ABHD11 Abhydrolase domain containing 11 in Macaca fascicularis

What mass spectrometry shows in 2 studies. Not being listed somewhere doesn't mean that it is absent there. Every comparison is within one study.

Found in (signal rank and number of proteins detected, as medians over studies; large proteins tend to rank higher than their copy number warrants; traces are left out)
- spinal cord: #2900 of 5200 (1 study)
- cerebral cortex: #3500 of 5300 (1 study)

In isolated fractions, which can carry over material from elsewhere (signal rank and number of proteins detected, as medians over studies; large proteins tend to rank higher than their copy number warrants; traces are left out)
- cerebral cortex, synaptosomes: #960 of 7900 (1 study)